Junction mediating and regulatory protein, p53 cofactor (JMY), Gallus gallus

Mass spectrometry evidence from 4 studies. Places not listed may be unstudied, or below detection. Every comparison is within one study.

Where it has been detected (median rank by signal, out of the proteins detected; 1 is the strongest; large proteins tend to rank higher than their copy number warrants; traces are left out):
  chondrogenic micromass culture	no. 740 of 5900 (1 study)
  liver	no. 1000 of 5300 (1 study)
  brain	no. 2400 of 6300 (1 study)
  DT40 cells	no. 4200 of 6100 (1 study)

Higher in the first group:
  chondrogenic micromass cultures from chicken embryonic limb bud chondroprogenitor cells; day 15 vs day 1 of chondrogenic culture: 1.5-fold (n=3)